## Far upstream element-binding protein 1 (I79_001831) in Cricetulus griseus [G3GVT2]

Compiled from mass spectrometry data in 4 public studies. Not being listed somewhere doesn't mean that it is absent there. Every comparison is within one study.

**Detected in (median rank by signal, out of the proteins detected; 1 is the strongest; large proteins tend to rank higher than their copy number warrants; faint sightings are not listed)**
• CHO-K1 cells [no. 620 of 4400 (3 studies, 570 to 1300)]
• CHO-K1GS cells [no. 780 of 4700 (1 study)]

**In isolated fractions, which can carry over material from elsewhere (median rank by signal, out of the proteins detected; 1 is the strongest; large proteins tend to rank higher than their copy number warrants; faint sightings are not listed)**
• CHO cells, subcellular fractions pooled [no. 970 of 4600 (1 study)]